**Uncharacterized protein (STIP1) in Cavia porcellus**

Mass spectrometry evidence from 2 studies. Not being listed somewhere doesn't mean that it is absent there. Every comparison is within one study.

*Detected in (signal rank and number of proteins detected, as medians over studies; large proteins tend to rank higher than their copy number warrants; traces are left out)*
retina: rank 60 of 6600 (1 study)
choroid: rank 78 of 6700 (1 study)
sclera: rank 160 of 6100 (1 study)
cochlea: rank 270 of 1300 (1 study)